## CPN2 (Carboxypeptidase N subunit 2) in Sus scrofa [I3LF89]

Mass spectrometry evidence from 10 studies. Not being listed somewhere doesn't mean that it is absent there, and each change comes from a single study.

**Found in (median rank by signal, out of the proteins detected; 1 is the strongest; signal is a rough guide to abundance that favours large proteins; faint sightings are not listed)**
- blood plasma  rank 77 of 1000 (1 study)
- blood serum  rank 120 of 320 (1 study)
- cerebrospinal fluid  rank 510 of 740 (1 study)
- lung  rank 2300 of 6100 (1 study)
- lung upper lobe  rank 1700 of 2900 (1 study)
- liver  rank 2500 of 5600 (1 study)
- lung lower lobe  rank 2100 of 3200 (1 study)
- lung  rank 3000 of 4600 (1 study)
- right atrium  rank 3200 of 5200 (1 study)
- right ventricle  rank 3500 of 5000 (1 study)

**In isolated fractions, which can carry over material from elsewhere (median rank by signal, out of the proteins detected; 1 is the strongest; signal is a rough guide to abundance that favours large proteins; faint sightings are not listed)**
- blood plasma, depleted of abundant proteins  rank 81 of 1100 (1 study)
- blood serum, depleted of abundant proteins  rank 65 of 390 (1 study)

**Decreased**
- blood plasma of female Yorkshire pigs depleted of abundant proteins, 36 h into the experiment; abdominal sepsis with early APRV vs sham laparotomy: 1.8x (n=4)